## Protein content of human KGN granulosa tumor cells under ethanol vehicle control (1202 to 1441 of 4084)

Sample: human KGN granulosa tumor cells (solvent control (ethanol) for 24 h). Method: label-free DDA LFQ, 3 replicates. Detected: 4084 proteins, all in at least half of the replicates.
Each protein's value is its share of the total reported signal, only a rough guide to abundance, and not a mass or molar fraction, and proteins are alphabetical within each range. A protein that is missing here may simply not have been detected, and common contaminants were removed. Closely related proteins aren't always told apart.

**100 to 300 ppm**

• COX6A1
• CRYZ
• CTBP1
• CTSZ
• CYCS
• DHCR24
• DNPEP
• FHL1
• LUZP1
• MAT2B
• MBNL1
• NDUFA9
• NIT2
• PAPSS1
• POFUT1
• PRPS2
• PSMB10
• RAB8A
• RNF213
• RSU1
• SF3A3
• SMARCA1
• SMARCC2
• SNX9
• STK24
• TP53I11
• UBA7
• VAPB
• XPOT
• XRN2

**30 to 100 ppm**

• ABCC1
• ACSF2
• ACTL6A
• AHNAK2
• AKAP13
• ALCAM
• ANP32E
• AP2A2
• APRT
• ARHGEF1
• ATP5F1D
• ATP5MF
• ATXN2L
• B4DLN1, cDNA FLJ60124, highly similar to Mitochondrial dicarboxylate carrier
• BAG2
• BAG3
• BIN1
• BTF3
• BTF3L4
• C11orf68
• CAB39
• CAMK2D
• CAPG
• CARM1
• CARS1
• CASP1
• CCDC47
• CD9
• CDK1
• CDV3
• CHCHD3
• CIRBP
• CLINT1
• CLIP1
• CLTB
• COL6A2
• COPS6
• COPZ1
• COX6C
• COX7A2
• CPT1A
• CRK
• CRYBG1
• CSNK2A2
• CUL1
• CYP2S1
• CYRIB
• DIABLO
• DIS3
• DNAJA2
• DNAJC10
• DNAJC3
• DNAJC8
• DOCK7
• DUT
• EDC4
• EDF1
• EFHD2
• EGFR
• EIF1AX/EIF1AY
• EIF4A2
• EIF4G3
• EMC1
• EPB41L2
• EXOC3
• EXOC8
• FDPS
• FOCAD
• GALK1
• GATD3
• GET3
• GFUS
• GGH
• GJA1
• GNA13
• GORASP2
• GTF2I
• H2AX
• HDAC1
• HERC4
• HGS
• HMGN2
• HMOX2
• HNRNPH2
• IDH3A
• IGF2BP2
• IKBIP
• IVD
• KANK2
• KPNA3
• LOX
• LYPLA2
• MAGED2
• MAGOHB/MAGOH
• MAN2B1
• MBOAT7
• MCM3
• MESD
• MEST
• MGST3
• MOB1A/MOB1B
• MOGS
• MRE11
• MRPL57
• MXRA7
• MYO18A
• MYO9B
• NAA10
• NAXE
• NCBP1
• NCLN
• NDUFA10
• NDUFA4
• NEK9
• NFKB1
• NFKB2
• NT5DC2
• NUP107
• PAFAH1B3
• PAWR
• PCNP
• PDGFRB
• PDS5B
• PHPT1
• PLAA
• PLCB3
• PLCG1
• PLD3
• PLEKHO2
• PLXNA1
• PMPCA
• PNP
• POFUT2
• POR
• PPFIBP1
• PPP1CB
• PPP5C
• PRKAR2A
• PRMT5
• PRPF6
• PSAT1
• PSMB3
• PSMB6
• PSMB7
• PSMB9
• PSMD10
• PSMD9
• PSME3
• PTRHD1
• RAB32
• RAB3GAP2
• RBM25
• RBM4/RBM4B
• RBM8A
• RCC1
• RCN3
• RHEB
• RPL35
• RPL37A
• RPS29
• RPS6KA3
• RRAS
• SARS2
• SEC11A
• SEC24B
• SLC1A5
• SLK
• SMAP
• SMC3
• SMU1
• SNAP23
• SNRPD1
• SNX1
• SON
• SPART
• SPCS2
• SRP14
• SRP54
• SRPRB
• STAU1
• SUCLG1
• SURF4
• SYAP1
• SYNPO
• TBCB
• TIMM44
• TIPRL
• TLN2
• TMED4
• TMX1
• TMX3
• TNKS1BP1
• TOR1AIP1
• TRA2B
• TRIOBP
• TRPV2
• TSFM
• TWF1
• UBE2D3/UBE2D2
• UBE2M
• UBTF
• UFM1
• UMPS
• UNC13D
• UNC45A
• UROD
• WASHC4
• YAP1
• YKT6
• YTHDF3